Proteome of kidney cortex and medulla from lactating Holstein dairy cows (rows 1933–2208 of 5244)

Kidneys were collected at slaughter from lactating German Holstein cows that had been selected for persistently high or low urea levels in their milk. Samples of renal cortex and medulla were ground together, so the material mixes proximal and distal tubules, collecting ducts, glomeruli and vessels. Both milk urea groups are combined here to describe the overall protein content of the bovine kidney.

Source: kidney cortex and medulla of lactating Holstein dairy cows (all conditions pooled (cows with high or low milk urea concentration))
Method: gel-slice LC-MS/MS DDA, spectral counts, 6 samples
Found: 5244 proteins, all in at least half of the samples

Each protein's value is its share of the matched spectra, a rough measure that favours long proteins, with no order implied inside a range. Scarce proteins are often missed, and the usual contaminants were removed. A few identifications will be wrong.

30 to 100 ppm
gene_name	protein
A0A3Q1LPG0	Ig-like domain-containing protein
A0A3Q1NCV5	Nicotinamide-nucleotide adenylyltransferase
AAMDC	Mth938 domain-containing protein
ABCD1	ATP binding cassette subfamily D member 1
ACBD3	Golgi resident protein GCP60
ACBD4	Acyl-CoA-binding domain-containing protein 4
ACP1	Low molecular weight phosphotyrosine protein phosphatase
ADPRH	ADP-ribosylhydrolase ARH1
ADRM1	Proteasomal ubiquitin receptor ADRM1
AGPAT1	1-acyl-sn-glycerol-3-phosphate acyltransferase alpha
AGPS	Alkylglycerone-phosphate synthase
ALYREF	THO complex subunit 4
AMDHD2	N-acetylglucosamine-6-phosphate deacetylase
ANO10	Anoctamin
AP1S1	AP-1 complex subunit sigma-1A
AP2S1	AP-2 complex subunit sigma
API5	Apoptosis inhibitor 5
APIP	Methylthioribulose-1-phosphate dehydratase
APOH	Beta-2-glycoprotein 1
ARHGAP18	Rho GTPase-activating protein 18
ARHGEF7	Rho guanine nucleotide exchange factor 7
ARL1	ADP-ribosylation factor-like protein 1
ARL6IP1	ADP ribosylation factor like GTPase 6 interacting protein 1
ARMCX3	Armadillo repeat-containing X-linked protein 3
ARPC1B	Actin-related protein 2/3 complex subunit 1B
ATAD1	Outer mitochondrial transmembrane helix translocase
ATL2	Atlastin GTPase 2
ATP11A	Phospholipid-transporting ATPase
ATP6V0D1	V-type proton ATPase subunit d 1
ATP6V1F	V-type proton ATPase subunit F
ATPAF1	ATP synthase mitochondrial F1 complex assembly factor 1
BAG6	Large proline-rich protein BAG6
BAX	Apoptosis regulator BAX
BCAM	Basal cell adhesion molecule
BCAR1	Breast cancer anti-estrogen resistance protein 1
BCS1L	Mitochondrial chaperone BCS1
BUB3	Mitotic checkpoint protein BUB3
CA13	Carbonic anhydrase
CALU	Calumenin
CAPN5	Calpain-5
CAPRIN1	Caprin-1
cat-D	Cathepsin D
CD151	CD151 antigen
CDH2	Cadherin-2
CDS2	Phosphatidate cytidylyltransferase 2
CHID1	Chitinase domain-containing protein 1
CLPB	Mitochondrial disaggregase
CLPTM1	Putative lipid scramblase CLPTM1
CNPY2	Canopy 2 homolog (Zebrafish)
COA1	Cytochrome c oxidase assembly factor 1
COL6A1	Collagen alpha-1(VI) chain
COMMD5	COMM domain-containing protein 5
COPS6	COP9 signalosome complex subunit 6
COQ6	Ubiquinone biosynthesis monooxygenase COQ6, mitochondrial
COX7A2L	Cytochrome c oxidase subunit 7A2-like, mitochondrial
CPD	Carboxypeptidase D
CPSF7	Cleavage and polyadenylation specificity factor subunit 7
CPT1B	Carnitine O-palmitoyltransferase 1, muscle isoform
CRIP2	Cysteine-rich protein 2
CROT	Peroxisomal carnitine O-octanoyltransferase
CSK	Tyrosine-protein kinase CSK
CSRP2	Cysteine and glycine-rich protein 2
CUL2	Cullin-2
CYGB	Cytoglobin
CYP4A59	Taurochenodeoxycholic 6 alpha-hydroxylase-like
DCTN3	Dynactin subunit 3
DCUN1D1	DCN1-like protein
DDX42	RNA helicase
DIABLO	Diablo IAP-binding mitochondrial protein
DIS3L2	DIS3-like exonuclease 2
DNAJB1	DnaJ homolog subfamily B member 1
DNAJB2	DnaJ heat shock protein family (Hsp40) member B2
DPM1	Dolichol-phosphate mannosyltransferase subunit 1
DPP7	Dipeptidyl peptidase 2
DPYSL5	Dihydropyrimidinase-related protein 5
DYNC1LI2	Dynein light intermediate chain
DYNC2H1	Cytoplasmic dynein 2 heavy chain 1
EEF1E1	Eukaryotic translation elongation factor 1 epsilon-1
EGFR	Receptor protein-tyrosine kinase
EIF2S2	Eukaryotic translation initiation factor 2 subunit 2
EIF3D	Eukaryotic translation initiation factor 3 subunit D
EIF3K	Eukaryotic translation initiation factor 3 subunit K
EIF4E	Eukaryotic translation initiation factor 4E
EIF5	Eukaryotic translation initiation factor 5
EMC2	ER membrane protein complex subunit 2
EMC7	Endoplasmic reticulum membrane protein complex subunit 7
EPB41L5	Band 4.1-like protein 5
EPS15	Epidermal growth factor receptor pathway substrate 15
EXOC1	Exocyst complex component 1
EXOC3	Exocyst complex component 3
EXOC5	Exocyst complex component 5
EXOC7	Exocyst complex component 7
EXOC8	Exocyst complex component 8
F9	Coagulation factor IX
FABP5	Fatty acid-binding protein 5
FAF2	FAS-associated factor 2
FAM234A	Protein FAM234A
FARS2	Phenylalanine--tRNA ligase, mitochondrial
FDPS	Farnesyl pyrophosphate synthase
FKBP8	peptidylprolyl isomerase
FNBP1	Formin binding protein 1
FUOM	Fucose mutarotase
FXR1	RNA-binding protein FXR1
G3BP1	Ras GTPase-activating protein-binding protein 1
GALNS	N-acetylgalactosamine-6-sulfatase
GAS2	Growth arrest specific 2
GCSH	Glycine cleavage system H protein, mitochondrial
GGT5	Glutathione hydrolase 5 proenzyme
GLG1	Golgi apparatus protein 1
GMFB	Glia maturation factor beta
GNL1	Guanine nucleotide-binding protein-like 1
GOLPH3	Golgi phosphoprotein 3
GPD1L	Glycerol-3-phosphate dehydrogenase
GSTA4	Glutathione S-transferase A4
GTF2I	General transcription factor II-I
GYS1	Glycogen [starch] synthase, muscle
HERC4	Probable E3 ubiquitin-protein ligase HERC4
HOOK1	Hook microtubule tethering protein 1
HPCAL1	Hippocalcin-like protein 1
HS1BP3	HCLS1-binding protein 3
HSPA12B	Heat shock protein family A (Hsp70) member 12B
ICAM1	Intercellular adhesion molecule 1
IFIT5	Interferon-induced protein with tetratricopeptide repeats 5
IMPA1	Inositol monophosphatase 1
INSR	Tyrosine-protein kinase receptor
KBTBD11	Kelch repeat and BTB domain containing 11
KCTD12	Potassium channel tetramerization domain containing 12
KIF3A	Kinesin-like protein
LAMC1	Laminin subunit gamma-1
LMCD1	LIM and cysteine-rich domains protein 1
LMO7	LIM domain 7
LOC533308	Iron-sulfur cluster assembly enzyme ISCU
LOC534155	Polypyrimidine tract-binding protein 3
LONP2	Lon protease homolog 2, peroxisomal
LYPLA2	palmitoyl-protein hydrolase
MAIP1	m-AAA protease-interacting protein 1, mitochondrial
MCEE	Methylmalonyl-CoA epimerase, mitochondrial
MMAB	Corrinoid adenosyltransferase MMAB
MOCS1	Molybdenum cofactor biosynthesis protein 1
MRI1	Methylthioribose-1-phosphate isomerase
MRPL12	Large ribosomal subunit protein bL12m
MRPL13	Large ribosomal subunit protein uL13m
MRPL15	Large ribosomal subunit protein uL15m
MRPL17	Large ribosomal subunit protein bL17m
MRPL38	Large ribosomal subunit protein mL38
MRPL39	Large ribosomal subunit protein mL39
MRPL43	Large ribosomal subunit protein mL43
MRPL46	Large ribosomal subunit protein mL46
MRPL9	Large ribosomal subunit protein bL9m
MRPS26	Small ribosomal subunit protein mS26
MRPS9	Small ribosomal subunit protein uS9m
MSH2	DNA mismatch repair protein Msh2
MT-ND4	NADH-ubiquinone oxidoreductase chain 4
MYDGF	Myeloid-derived growth factor
MYO1B	Myosin IB
NAA10	N-alpha-acetyltransferase 10
NAGK	N-acetyl-D-glucosamine kinase
NDRG3	Protein NDRG3
NECAP2	Adaptin ear-binding coat-associated protein 2
NECTIN2	Nectin cell adhesion molecule 2
NEK9	Serine/threonine-protein kinase Nek9
NME3	Nucleoside diphosphate kinase
NRDC	Nardilysin
NUDT14	Uridine diphosphate glucose pyrophosphatase NUDT14
NUDT9	Nudix hydrolase 9
NUP210	Nucleoporin 210
OPTN	Optineurin
OSBPL8	Oxysterol-binding protein
OSGEP	tRNA N6-adenosine threonylcarbamoyltransferase
P4HA1	Prolyl 4-hydroxylase subunit alpha-1
PAFAH2	Platelet-activating factor acetylhydrolase 2, cytoplasmic
PAH	Phenylalanine-4-hydroxylase
PALLD	Palladin, cytoskeletal associated protein
PALS1	Protein PALS1
PATJ	InaD-like protein
PAWR	Pro-apoptotic WT1 regulator
PCNA	Proliferating cell nuclear antigen
PCNP	PEST proteolytic signal-containing nuclear protein
PCTP	Phosphatidylcholine transfer protein
PDK1	Protein-serine/threonine kinase
PDLIM1	PDZ and LIM domain protein 1
PEX1	Peroxisomal ATPase PEX1
PEX11B	Peroxisomal membrane protein 11B
PFDN2	Prefoldin subunit 2
PIGR	Polymeric immunoglobulin receptor
PIK3C2A	Phosphatidylinositol 4-phosphate 3-kinase C2 domain-containing subunit alpha
PIN1	Peptidyl-prolyl cis-trans isomerase NIMA-interacting 1
PML	Protein PML
PPP6C	Serine/threonine-protein phosphatase
PRKAG1	5'-AMP-activated protein kinase subunit gamma-1
PRPSAP2	Phosphoribosyl pyrophosphate synthase-associated protein 2
PSMD8	26S proteasome non-ATPase regulatory subunit 8
PTGES3	Prostaglandin E synthase 3
PTPN6	Tyrosine-protein phosphatase non-receptor type
PTPRO	Receptor-type tyrosine-protein phosphatase O
Q2KIU3	Protein HP-25 homolog 2
RAB35	Ras-related protein Rab-35
RABGAP1	Rab GTPase-activating protein 1
RALA	small monomeric GTPase
RALY	RALY heteroous nuclear ribonucleoprotein
RANBP2	E3 SUMO-protein ligase RanBP2
RANGAP1	Ran GTPase-activating protein 1
RBKS	Ribokinase
RCN2	Reticulocalbin-2
REEP5	Receptor expression-enhancing protein 5
RELCH	RAB11-binding protein RELCH
RHEB	GTP-binding protein Rheb
ROCK1	Rho-associated protein kinase 1
RPIA	Ribose-5-phosphate isomerase
RPL30	Large ribosomal subunit protein eL30
RPL32	Large ribosomal subunit protein eL32
RPL34	Large ribosomal subunit protein eL34
RPL35A	Large ribosomal subunit protein eL33
RPRD1B	Regulation of nuclear pre-mRNA domain-containing protein
RPS12	Small ribosomal subunit protein eS12
RPS20	Small ribosomal subunit protein uS10
RTCA	RNA 3'-terminal phosphate cyclase
S100A4	Protein S100-A4
SAR1B	Small COPII coat GTPase SAR1B
SCAMP2	Secretory carrier-associated membrane protein
SCAMP3	Secretory carrier-associated membrane protein 3
SDC4	Syndecan
SEC23B	Protein transport protein Sec23B
SEC24B	SEC24 homolog B, COPII coat complex component
SEPHS1	Selenide, water dikinase 1
SEPT4	Septin 4
SERPINA3-4	Serpin A3-4
SF3A1	Splicing factor 3A subunit 1
SF3B2	SF3B2 protein
SFXN5	Sidoreflexin
SH3BGRL3	SH3 domain-binding glutamic acid-rich-like protein 3
SHTN1	Shootin-1
SIAE	Sialate O-acetylesterase
SIRT5	NAD-dependent protein deacylase sirtuin-5, mitochondrial
SKIC8	Superkiller complex protein 8
SLC12A7	Solute carrier family 12 member 7
SLC22A5	Solute carrier family 22 (Organic cation/carnitine transporter), member 5
SLC25A42	Mitochondrial coenzyme A transporter SLC25A42
SLC26A2	Sulfate transporter
SLC30A9	Proton-coupled zinc antiporter SLC30A9, mitochondrial
SNRPA1	Small nuclear ribonucleoprotein polypeptide A'
SNRPD2	Small nuclear ribonucleoprotein Sm D2
SOD3	Superoxide dismutase
SPHK2	sphingosine kinase
SPTLC3	Serine palmitoyltransferase long chain base subunit 3
SRI	Sorcin
SRSF2	Serine/arginine-rich splicing factor 2
SRSF4	Serine and arginine rich splicing factor 4
STAT5A	Signal transducer and activator of transcription 5A
SULT1C2	Sulfotransferase
TBRG4	FAST kinase domain-containing protein 4
TIPRL	TIP41-like protein
TMEM109	Transmembrane protein 109
TMEM256	Transmembrane protein 256
TMEM9	Transmembrane protein 9
TNPO3	Transportin-3
TOM1L2	Target of myb1 like 2 membrane trafficking protein
TOR1AIP1	Torsin-1A-interacting protein 1
TP53RK	non-specific serine/threonine protein kinase
TPM2	Tropomyosin beta chain
TXN2	Thioredoxin, mitochondrial
U2AF2	Splicing factor U2AF subunit
UBFD1	Ubiquitin domain-containing protein UBFD1
UBXN1	UBX domain-containing protein 1
UFD1	Ubiquitin recognition factor in ER-associated degradation protein 1
USP4	Ubiquitin carboxyl-terminal hydrolase 4
VAMP3	Vesicle-associated membrane protein 3
VBP1	Prefoldin subunit 3
VCPIP1	Deubiquitinating protein VCPIP1
VPS28	Vacuolar protein sorting-associated protein 28 homolog
VPS33B	Vacuolar protein sorting-associated protein 33B
VPS45	Vacuolar protein sorting-associated protein 45
VPS50	VPS50 subunit of EARP/GARPII complex
VPS52	Vacuolar protein sorting-associated protein 52 homolog
YARS2	Tyrosine--tRNA ligase
ZW10	Centromere/kinetochore protein zw10 homolog